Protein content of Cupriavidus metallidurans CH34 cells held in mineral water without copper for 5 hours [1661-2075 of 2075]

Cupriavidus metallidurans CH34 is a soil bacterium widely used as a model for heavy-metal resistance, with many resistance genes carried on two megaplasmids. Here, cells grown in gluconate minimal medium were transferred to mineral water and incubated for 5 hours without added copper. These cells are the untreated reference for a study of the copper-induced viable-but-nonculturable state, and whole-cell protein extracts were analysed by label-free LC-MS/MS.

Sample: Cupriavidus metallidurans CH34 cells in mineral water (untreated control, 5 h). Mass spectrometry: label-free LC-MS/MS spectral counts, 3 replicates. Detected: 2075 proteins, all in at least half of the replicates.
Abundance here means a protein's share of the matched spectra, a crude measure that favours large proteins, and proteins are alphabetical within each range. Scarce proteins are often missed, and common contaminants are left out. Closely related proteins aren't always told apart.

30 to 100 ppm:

| Gene | Protein |
| --- | --- |
| abmA | 2-aminobenzoyl-CoA monooxygenase/reductase |
| acrD | Efflux pump membrane transporter |
| apaH | Bis(5'-nucleosyl)-tetraphosphatase, symmetrical |
| argAB | Amino-acid acetyltransferase |
| arsC3 | Putative arsenate reductase or related protein (Glutaredoxin family) |
| birA | Biotin--[biotin carboxyl-carrier protein] ligase |
| cnrR | Nickel and cobalt resistance protein CnrR |
| cobO | Cobalamin adenosyltransferase |
| cobU | Bifunctional adenosylcobalamin biosynthesis protein |
| copF | p-Type ATPase involved in Cu(I) efflux CopF |
| corA | Magnesium transport protein CorA |
| cysD | ATP-sulfurylase small subunit |
| cysE | Serine O-acetyltransferase |
| cysH | 5'-adenylylsulfate reductase |
| dctB | Histidine kinase |
| dehH1 | Haloacetate dehalogenase H-1 |
| dnaA | Chromosomal replication initiator protein DnaA |
| exbB2 | Biopolymer transport channel protein |
| exbD2 | Biopolymer transport protein |
| fieF | Cation Diffusion Factor, metal efflux system component |
| folA | Dihydrofolate reductase |
| folK | 2-amino-4-hydroxy-6-hydroxymethyldihydropteridine pyrophosphokinase |
| folP | Dihydropteroate synthase |
| gntR | GntR-like protein |
| gpsA | Glycerol-3-phosphate dehydrogenase [NAD(P)+] |
| greB | Transcription elongation factor GreB |
| gspF | General secretory pathway component, cryptic |
| hmvC | Heavy metal cation tricomponent efflux outer membrane porin HmvC (CzcC-like) |
| holA | DNA polymerase III subunit delta |
| hutF | Formiminoglutamate deiminase |
| iscU | Iron-sulfur cluster assembly scaffold protein IscU |
| ispD | 2-C-methyl-D-erythritol 4-phosphate cytidylyltransferase |
| lapB | Lipopolysaccharide assembly protein B |
| livF11 | Leucine/isoleucine/valine transporter subunit, ATP-binding component of ABC superfamily |
| livG7 | Leucine/isoleucine/valine ABC-like transporter, ATPase subunit |
| livG8 | Leucine/isoleucine/valine transporter subunit, ATP-binding component of ABC superfamily |
| metH | Methionine synthase |
| minE | Cell division topological specificity factor |
| mnmA | tRNA-specific 2-thiouridylase MnmA |
| mnmG | tRNA uridine 5-carboxymethylaminomethyl modification enzyme MnmG |
| modA | Molybdate transporter subunit periplasmic-binding component of ABC superfamily |
| murI | Glutamate racemase |
| nrdB | Ribonucleoside-diphosphate reductase subunit beta |
| nth | Endonuclease III |
| nuoM | NADH:ubiquinone oxidoreductase, membrane subunit M |
| paaE | Beta-ketoadipyl CoA thiolase |
| pilD | Prepilin leader peptidase/N-methyltransferase |
| prfA | Peptide chain release factor 1 |
| rfaC | ADP-heptose:LPS heptosyl transferase I |
| rhsA | Rhs-related transmembrane protein |
| Rmet_0068 | Predicted integral membrane protein |
| Rmet_0077 | Ferritin-like domain-containing protein |
| Rmet_0082 | Transcriptional regulator, IclR-family |
| Rmet_0095 | DUF1840 domain-containing protein |
| Rmet_0121 | Beta-lactamase-like protein |
| Rmet_0185 | Lipoprotein |
| Rmet_0308 | Probable glutathione-regulated potassium-efflux system k+/h+ antiporter transmembrane protein Kef-type K+ transport system |
| Rmet_0338 | Beta-lactamase-like protein |
| Rmet_0433 | Nucleoside-diphosphate-sugar pyrophosphorylase |
| Rmet_0474 | Putative lipidA core O-antigen ligase transmembrane protein |
| Rmet_0488 | DUF2946 family protein |
| Rmet_0698 | Putative hemolysin-related protein |
| Rmet_0833 | Transcriptional regulator (GntR family) |
| Rmet_0896 | Transcription regulator protein |
| Rmet_0902 | Cytokinin riboside 5'-monophosphate phosphoribohydrolase |
| Rmet_0919 | Lipoprotein |
| Rmet_0969 | Transcriptional regulator, LysR-family |
| Rmet_1039 | Regulatory protein, RpfE type |
| Rmet_1155 | DUF411 domain-containing protein |
| Rmet_1174 | Histidine kinase |
| Rmet_1179 | Uncharacterized protein |
| Rmet_1307 | Membrane protein involved in aromatic hydrocarbon degradation (TbuX/FadL-like)(Belongs to CMGI-2) |
| Rmet_1308 | Alcohol dehydrogenase GroES-like protein (Belongs to CMGI-2) |
| Rmet_1311 | Ferredoxin--NAD(+) reductase (FAD/NAD(P)-binding region)(Belongs to CMGI-2) |
| Rmet_1363 | Uncharacterized protein |
| Rmet_1397 | Type-4 uracil-DNA glycosylase |
| Rmet_1402 | Carboxypeptidase regulatory-like domain-containing protein |
| Rmet_1579 | Glutamine amidotransferase |
| Rmet_1683 | Putative transporter subunit: membrane component of ABC superfamily |
| Rmet_1699 | Response regulator, LuxR-family |
| Rmet_1711 | Multidrug resistance efflux pump |
| Rmet_1744 | Putative Acyl-CoA synthetase (AMP-forming)/AMP-acid ligase II |
| Rmet_1777 | Putative Na/Pi cotransporter II-related |
| Rmet_1807 | ADP-glucose pyrophosphorylase |
| Rmet_1831 | DUF4936 family protein |
| Rmet_1920 | Isochorismatase hydrolase |
| Rmet_2114 | 3'-5' exonuclease |
| Rmet_2124 | Hydroxymethylglutaryl-CoA lyase |
| Rmet_2126 | Transcriptional regulator, LysR-family |
| Rmet_2207 | Methyltransferase-like protein |
| Rmet_2237 | Nucleoside diphosphate hydrolase protein (NUDIX) |
| Rmet_2363 | Integrase |
| Rmet_2371 | Putative detoxifying sulphurtransferase inner membrane protein |
| Rmet_2372 | Putative hydroxyacylglutathione hydrolase |
| Rmet_2445 | DNA recombination protein RmuC-like protein |
| Rmet_2450 | Uncharacterized protein |
| Rmet_2634 | Ankyrin repeat harboring signal peptide protein |
| Rmet_2727 | Putative glycosyl transferase, group 1 |
| Rmet_3042 | WYL domain-containing protein |
| Rmet_3043 | Uncharacterized protein |
| Rmet_3061 | UDP-N-acetylmuramate--alanine ligase |
| Rmet_3078 | PKHD-type hydroxylase Rmet_3078 |
| Rmet_3187 | FUSC-like domain-containing protein |
| Rmet_3283 | ResB-like cytochrome c maturation protein |
| Rmet_3673 | Transcriptional regulator, PadR-like family |
| Rmet_3696 | Peptidase M20 |
| Rmet_3925 | Multidrug efflux system protein |
| Rmet_3970 | Putative chemotaxis signal transduction protein (CheW) |
| Rmet_3972 | Putative chemotaxis signal transduction protein (CheW) |
| Rmet_4002 | Probable two-component response regulator with EAL domain, transcription regulator protein |
| Rmet_4006 | Uncharacterized protein |
| Rmet_4027 | Proline iminopeptidase |
| Rmet_4086 | Uncharacterized protein |
| Rmet_4432 | Transcriptional regulator, IclR family |
| Rmet_4439 | N-acyl-D-amino-acid deacylase |
| Rmet_4516 | Two component transcriptional regulator, LuxR family |
| Rmet_4586 | DUF3108 domain-containing protein |
| Rmet_4691 | Putative permease |
| Rmet_4721 | Uncharacterized protein |
| Rmet_4835 | Peptidoglycan glycosyltransferase |
| Rmet_4854 | Putative two component transcriptional regulator, LuxR family |
| Rmet_4873 | Abasic site processing protein |
| Rmet_4923 | Putative thiol-disulfide isomerase/thioredoxin |
| Rmet_5062 | Hydroxyquinol 1,2-dioxygenase |
| Rmet_5070 | O-methyltransferase, family 2 |
| Rmet_5104 | Nicotinamide-nucleotide adenylyltransferase |
| Rmet_5107 | Enoyl-CoA hydratase |
| Rmet_5127 | Putative sigma-54-dependent transcriptional regulator, HTH Fis-type family |
| Rmet_5393 | Histidine kinase |
| Rmet_5396 | Cation-transporting ATPase |
| Rmet_5434 | 2-nitropropane dioxygenase, NPD |
| Rmet_5797 | Sensor protein QseC |
| Rmet_5878 | Gluconate 5-dehydrogenase (5-keto-D-gluconate 5-reductase) |
| Rmet_5918 | Transcriptional regulator, IclR family |
| Rmet_6271 | HEPN_AbiU2 domain-containing protein |
| Rmet_6329 | HNH endonuclease typeIV restriction enzyme |
| rnc | Ribonuclease 3 |
| secE | Protein translocase subunit SecE |
| sirA | Sulfurtransferase, predicted redox protein, regulator of disulfide-bond formation |
| smpB | SsrA-binding protein |
| tauC | Taurine ABC-type transporter, permease component: TauT family |
| tctA | Tricarboxylate transport protein TctA |
| thiG | Thiazole synthase |
| thrB | Homoserine kinase |
| tmk | Thymidylate kinase |
| tniA | Transposase (Tn6048) |
| tnpA | Transposase ISRme8 |
| tomA3 | Toluene hydroxylase P3 protein (Toluene 2-monooxygenase P3 component) (Protein belongs to CMGI-2) |
| uspA14 | Universal stress protein UspA family UspA14 |
| uvrB | UvrABC system protein B |
| xdhB | Xanthine dehydrogenase, subunit B |
| ybdG | MscS-like transporter with mechanosensitive ion channel |
| ycbL | Putative metal-binding hydrolase |
| yceG | Endolytic murein transglycosylase |
| yciA | Putative thioesterase Protein |
| yedY | Protein-methionine-sulfoxide reductase catalytic subunit MsrP |
| yfjG | Ribosome association toxin RatA |
| yggV | dITP/XTP pyrophosphatase |
| yheS | Putative fused transporter subunits of ABC superfamily: ATP-binding components |
| yhiR | Ribosomal RNA large subunit methyltransferase J |
| yjgQ | Predicted permease |
| yrbF | Toluene transporter subunit: ATP-binding component of ABC superfamily |
| zapA | Cell division protein zapA |
| zniA | Heavy metal cation tricomponent efflux efflux pump ZniA (CzcA-like) |

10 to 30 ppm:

| Gene | Name |
| --- | --- |
| aapP | Amino-acid transporter subunit ATP-binding component of ABC superfamily |
| abmE | Putative translation initiation inhibitor, yjgH family |
| acr | Multidrug resistance efflux transporter, acriflavin resistance protein (MtdBC-AcrB/AcrD/AcrF family) |
| acrR | DNA-binding transcriptional repressor |
| addA | DNA helicase |
| addB | ATP-dependent nuclease, subunit B |
| aroK | Shikimate kinase |
| aspH | Aspartyl/Asparaginyl beta-hydroxylase |
| bcsA | Cellulose synthase catalytic subunit |
| cbbR3 | LysR-type transcriptional regulator |
| cbbY | Uncharacterized protein |
| cbbZ1 | Phosphoglycolate phosphatase (PGP) |
| cobQ | Cobyric acid synthase |
| coq7 | 3-demethoxyubiquinol 3-hydroxylase |
| corC | Magnesium and cobalt efflux protein CorC |
| cspE | DNA-binding transcriptional repressor |
| cysI | Sulfite reductase, beta subunit (Hemoprotein with two 4Fe-4S domains) |
| cysP | Sulfate transporter subunit periplasmic-binding component of ABC superfamily |
| czcR | Transcriptional activator protein CzcR |
| dadA | D-amino acid dehydrogenase |
| dbpA | ATP-dependent RNA helicase, specific for 23S rRNA |
| dedA | Transmembrane protein DedA family protein involved in a response to selenite |
| dppD1 | Putative peptide transport fused subunits of ABC superfamily: ATP-binding components |
| dus | tRNA-dihydrouridine(20/20a) synthase |
| eutB | Ethanolamine ammonia-lyase, large subunit, heavy chain |
| ftsQ | Cell division protein FtsQ |
| glnL | Histidine kinase |
| gltP2 | Dicarboxylate/amino acid:cation (Na+ or H+) symporter, DAACS family |
| glxR | Tartronate semialdehyde reductase, NADH-dependent |
| gspM | General secretion pathway protein M |
| hldC | D-glycero-beta-D-manno-heptose 1-phosphate adenylyltransferase |
| holC | DNA polymerase III chi subunit |
| hutG | N-Formylglutamate amidohydrolase |
| hutH | Histidine ammonia-lyase |
| infA2 | Translation initiation factor IF-1 2 |
| ispH | 4-hydroxy-3-methylbut-2-enyl diphosphate reductase |
| kdpE | Two component transcriptional regulator, winged helix family |
| kdtA | 3-deoxy-D-manno-octulosonic acid transferase |
| lipA | Lipoyl synthase |
| livF6 | Leucine/isoleucine/valine transporter subunit, ATP-binding component of ABC superfamily |
| livH2 | Leucine/isoleucine/valine transporter subunit, membrane component of ABC superfamily |
| merR | Mercuric resistance operon regulatory protein |
| mmtQ | Protein involved in acute metal response (CopQ/CzcJ/MmrQ-like) |
| mobA | Molybdenum cofactor guanylyltransferase |
| mosC | Permease Membrane protein mosC Major facilitator superfamily MFS_1 |
| mrdA | Peptidoglycan D,D-transpeptidase MrdA |
| mreC | Cell shape protein MreC |
| mtnN | 5'-methylthioadenosine/S-adenosylhomocysteine nucleosidase |
| mutM | Formamidopyrimidine-DNA glycosylase |
| nadD | Probable nicotinate-nucleotide adenylyltransferase |
| nhoA | Arylamine N-acetyltransferase |
| nudJ | Phosphatase NudJ |
| nuoA | NADH-quinone oxidoreductase subunit A |
| orn | Oligoribonuclease |
| paaI | Phenylacetate pathway hotdog-fold thioesterase |
| pcaH | Protocatechuate (Dihdydroxy benzoate) 3,4-dioxygenase, beta subunit |
| pdhB | Putative oxidoreductase (Puryvate dehydrogenase E1 component, beta subunit) |
| pehR | Polygalacturonase histidine response regulator |
| phhS | Sensor protein QseC |
| phnA | Alkylphosphonate utilization operon protein PhnA |
| phyA | Phenol hydroxylase P1 protein (Phenol 2-monooxygenase P1 component) |
| phyC | Phenol hydroxylase P3 protein (Phenol 2-monooxygenase P3 component) |
| pilI | Type IV pilus signal transduction protein PilI |
| pilP | Type IV pilus assembly protein PilP |
| pilZ | Type IV fimbrial biogenesis protein PilZ |
| piuA | TonB-dependent siderophore receptor |
| pqiB | Paraquat-inducible protein B |
| queE | 7-carboxy-7-deazaguanine synthase |
| recG | ATP-dependent DNA helicase RecG |
| repA | Replicase protein |
| Rmet_0063 | Putative allophanate hydrolase subunit 2 |
| Rmet_0065 | DUF969 domain-containing protein |
| Rmet_0066 | DUF979 domain-containing protein |
| Rmet_0071 | ABC-type transporter, ATPase component |
| Rmet_0092 | Signal transduction histidine kinase containing a CHASE3 sensory domain |
| Rmet_0099 | Dehydrogenase/reductase oxidoreductase protein |
| Rmet_0128 | Ferric uptake regulation protein |
| Rmet_0214 | Long-chain-fatty-acid--CoA ligase (Long-chain acyl-CoA synthetase) |
| Rmet_0336 | Putative regulatory protein, IclR family |
| Rmet_0337 | Putative regulatory protein, IclR family |
| Rmet_0368 | Histidine triad (HIT) protein |
| Rmet_0381 | Putative endonuclease/exonuclease/phosphatase protein |
| Rmet_0397 | Transcriptional regulator, LysR-family |
| Rmet_0412 | Putative DNA binding transmembrane protein |
| Rmet_0487 | Zinc metalloprotease, peptidase family M48 |
| Rmet_0511 | Cation/multidrug efflux system outer membrane porin |
| Rmet_0610 | Acyl-CoA synthetase (AMP-forming)/AMP-acid ligase II |
| Rmet_0674 | General substrate transporter:Major facilitator superfamily MFS_1 |
| Rmet_0702 | Activator of Hsp90 ATPase homologue 1/2-like C-terminal domain-containing protein |
| Rmet_0747 | Putative soluble quinoprotein glucose/sorbosone dehydrogenase |
| Rmet_0755 | Putative glycosyl transferase (LPS biosynthesis-related) |
| Rmet_0797 | Sugar ATP binding abc transporter protein ATPase component: CUT2 family |
| Rmet_0807 | Aldolase class 2 protein |
| Rmet_0810 | NADH pyrophosphatase I of the Nudix family of hydrolases |
| Rmet_0838 | PKHD-type hydroxylase Rmet_0838 |
| Rmet_0848 | Abortive infection protein-like C-terminal domain-containing protein |
| Rmet_0854 | Non-specific serine/threonine protein kinase |
| Rmet_0882 | Predicted xylanase/chitin deacetylase |
| Rmet_0978 | UPF0246 protein Rmet_0978 |
| Rmet_1042 | Mg-dependent DNase (TatD family) |
| Rmet_1049 | TGc domain-containing protein |
| Rmet_1151 | Thioesterase superfamily |
| Rmet_1394 | Acyl-CoA-binding protein |
| Rmet_1415 | Aldehyde oxidase |
| Rmet_1471 | Uncharacterized protein |
| Rmet_1601 | Regulatory protein, MarR family |
| Rmet_1627 | DNA-binding response regulator in two-component regulatory system |
| Rmet_1629 | Glutathione-dependent formaldehyde-activating enzyme, GFA |
| Rmet_1630 | Potassium-efflux system protein |
| Rmet_1646 | Putative MscS Mechanosensitive ion channel |
| Rmet_1707 | PPK2 domain-containing protein |
| Rmet_1732 | Transcriptional regulator, AraC family |
| Rmet_1772 | GCN5-related N-acetyltransferase |
| Rmet_1778 | Bleomycin resistance protein |
| Rmet_1812 | Dioxygenase, iron-sulfur subunit |
| Rmet_1860 | ABC-type transporter, permease component |
| Rmet_1872 | Cellulose synthesis regulatory protein |
| Rmet_1881 | Acyl-CoA thioesterase |
| Rmet_1937 | Amidase |
| Rmet_2065 | EI24 domain-containing protein |
| Rmet_2104 | Ancillary SecYEG translocon subunit |
| Rmet_2117 | L-isoaspartyl protein carboxyl methyltransferase |
| Rmet_2133 | Major surface protein 3 |
| Rmet_2166 | 7-cyano-7-deazaguanine synthase |
| Rmet_2344 | Putative excisionase |
| Rmet_2351 | TIGR03752 family integrating conjugative element protein |
| Rmet_2398 | Putative pyridine nucleotide-disulfide oxidoreductase, class I |
| Rmet_2399 | Intracellular sulfur oxidation DsrE/DsrF family protein |
| Rmet_2433 | 23S rRNA accumulation protein YceD |
| Rmet_2434 | 7-methyl-GTP pyrophosphatase |
| Rmet_2498 | Tetratricopeptide repeat protein |
| Rmet_2509 | Alanyl-tRNA synthetase |
| Rmet_2534 | Putative ATP-dependent transcriptional regulator, LuxR-family |
| Rmet_2593 | Glycosyltransferase (Family 28) |
| Rmet_2608 | GatB/YqeY domain-containing protein |
| Rmet_2644 | DUF72 domain-containing protein |
| Rmet_2670 | Methyltransferase |
| Rmet_2706 | DUF1439 domain-containing protein |
| Rmet_2742 | Putative pre-16S rRNA nuclease |
| Rmet_2743 | UPF0301 protein Rmet_2743 |
| Rmet_2752 | Tripartite ATP-independent C4-dicarboxylate transport system, DctQ subunit (Small permease component) |
| Rmet_2766 | DUF3305 domain-containing protein |
| Rmet_2790 | ATPase |
| Rmet_2801 | Peptidase M48, Ste24p zinc metalloprotease with chaperone function |
| Rmet_2815 | DUF934 domain-containing protein |
| Rmet_2831 | Uncharacterized protein |
| Rmet_3014 | VIT family protein |
| Rmet_3059 | Putative esterase |
| Rmet_3147 | Lipoprotein |
| Rmet_3160 | DUF2891 domain-containing protein |
| Rmet_3186 | ABC-type transporter, ATPase component |
| Rmet_3196 | DUF4401 domain-containing protein |
| Rmet_3245 | UPF0056 inner membrane protein |
| Rmet_3251 | Putative DNA-binding transcriptional regulator (BolA-like protein) |
| Rmet_3320 | Putative short chain dehydrogenase/reductase |
| Rmet_3351 | NYN domain-containing protein |
| Rmet_3440 | CMD domain-containing protein |
| Rmet_3458 | DUF4178 domain-containing protein |
| Rmet_3511 | ABC-type transporter, ATPase and permease components |
| Rmet_3527 | Ornithine cyclodeaminase |
| Rmet_3542 | Maltoporin |
| Rmet_3576 | Two component transcriptional regulator, LuxR family |
| Rmet_3602 | Transcriptional regulator, MerR-family |
| Rmet_3607 | tRNA_anti-like |
| Rmet_3629 | Transcriptional regulator, GntR family |
| Rmet_3640 | Transcriptional regulator, LysR family |
| Rmet_3716 | Flavodoxin |
| Rmet_3722 | CMP/dCMP deaminase |
| Rmet_3783 | Putative transcriptional regulator, TetR family |
| Rmet_3884 | Putative transcriptional regulator |
| Rmet_3898 | MmgE/PrpD family protein |
| Rmet_3945 | Uncharacterized protein |
| Rmet_3947 | DUF2950 domain-containing protein |
| Rmet_3989 | BLUF domain-containing protein |
| Rmet_4003 | Putative aspartate racemase |
| Rmet_4033 | Putative transcriptional regulator, LysR family |
| Rmet_4050 | Putative_PNPOx domain-containing protein |
| Rmet_4087 | ABC_trans_aux domain-containing protein |
| Rmet_4135 | Lipoprotein |
| Rmet_4188 | Transcriptional regulator, TetR family |
| Rmet_4220 | Alpha/beta hydrolase fold protein |
| Rmet_4345 | Uncharacterized protein |
| Rmet_4357 | Transcriptional regulator, HTH GntR |
| Rmet_4387 | Monooxygenase, FAD-binding:FAD dependent oxidoreductase:Tryptophan halogenase |
| Rmet_4394 | Transcriptional regulator, IclR family |
| Rmet_4400 | Uncharacterized protein |
| Rmet_4406 | Zinc finger, CDGSH-type |
| Rmet_4416 | Transcriptional regulator, GntR family |
| Rmet_4431 | 6-phosphogluconate dehydrogenase, NAD-binding |
| Rmet_4459 | NADP oxidoreductase, coenzyme F420-dependent:6-phosphogluconate dehydrogenase, NAD-binding |
| Rmet_4531 | VWFA domain-containing protein |
| Rmet_4532 | VWFA domain-containing protein |
| Rmet_4593 | Polysaccharide deacetylase |
| Rmet_4653 | Putative metal-dependent amidohydrolase with the TIM-barrel fold |
| Rmet_4678 | Cyclase family protein |
| Rmet_4679 | YCII domain-containing protein |
| Rmet_4720 | Putative homoserine O-acetyltransferase (MetX-like) |
| Rmet_4806 | Putative DNA-binding transcriptional regulator, Helix-turn-helix motif |
| Rmet_4822 | YcaO domain-containing protein |
| Rmet_4843 | Putative ABC transporter, ATP binding component involved in iron transport |
| Rmet_4936 | Uncharacterized protein |
| Rmet_4950 | Putative transcriptional regulator, LacI family |
| Rmet_4991 | Porin, Gram-negative type |
| Rmet_4995 | CENP-V/GFA domain-containing protein |
| Rmet_5004 | Antibiotic biosynthesis monooxygenase |
| Rmet_5022 | ATP-dependent transcriptional regulator, MalT-like, LuxR family |
| Rmet_5044 | Mechanosensitive ion channel family protein (MscS-type) |
| Rmet_5054 | Putative metalloprotease/Xaa-Pro dipeptidase type M24 |
| Rmet_5199 | Fumarylacetoacetate (FAA) hydrolase |
| Rmet_5308 | zf-TFIIB domain-containing protein |
| Rmet_5353 | Putative_PNPOx domain-containing protein |
| Rmet_5383 | Transcriptional regulator, IclR family |
| Rmet_5387 | DUF308 domain-containing protein |
| Rmet_5391 | PepSY domain-containing protein |
| Rmet_5403 | DUF2252 domain-containing protein |
| Rmet_5470 | Transcriptional regulator, GntR family |
| Rmet_5473 | Mandelate racemase/muconate lactonizing enzyme |
| Rmet_5531 | Putative transcriptional regulator, GntR-family (HTH) |
| Rmet_5563 | AAA_13 domain-containing protein |
| Rmet_5569 | Transcriptional regulator, ArsR family |
| Rmet_5571 | Transcriptional regulator, LysR family |
| Rmet_5597 | Putative hydrolase of the alpha/beta superfamily |
| Rmet_5607 | Permease of the major facilitator superfamily |
| Rmet_5693 | Pyrrolo-quinoline quinone repeat domain-containing protein |
| Rmet_6055 | Uncharacterized protein |
| Rmet_6262 | Alpha/beta hydrolase |
| Rmet_6408 | Putative rhodanese-related sulfurtransferase |
| Rmet_6584 | Uncharacterized protein |
| rnhA | Ribonuclease H |
| rsmA | Ribosomal RNA small subunit methyltransferase A |
| soxF | Probable sulfide dehydrogenase flavocytochrome c oxidoreductase protein |
| speE | Polyamine aminopropyltransferase |
| tauB | Taurine transporter subunit ATP-binding component of ABC superfamily |
| tomA1 | Phenol hydroxylase P1 protein (Phenol 2-monooxygenase P1 component)(Protein belongs to CMGI-2) |
| torD | Formate dehydrogenase-specific chaperone |
| traC2 | Single-stranded DNA-binding protein |
| trmJ | tRNA (cytidine/uridine-2'-O-)-methyltransferase TrmJ |
| trpF | N-(5'-phosphoribosyl)anthranilate isomerase |
| ureG | Urease accessory protein UreG |
| uspA2 | Universal stress protein, UspA family (Protein belongs to CMGI-2) |
| uspA5 | Universal stress protein |
| uvrC | UvrABC system protein C |
| viuB | FAD-binding 9, siderophore-interacting protein |
| wrbA | Multimeric flavodoxin WrbA |
| xseA | Exodeoxyribonuclease 7 large subunit |
| xthA1 | Exodeoxyribonuclease III |
| yafJ | Glutamine amidotransferases class-II |
| ybeY | Endoribonuclease YbeY |
| yejE | Permease component of ABC superfamily transporter |
| ytfP | GGACT domain-containing protein |
| zniC | Heavy metal cation tricomponent efflux outer membrane porin ZniC (CzcC-like) |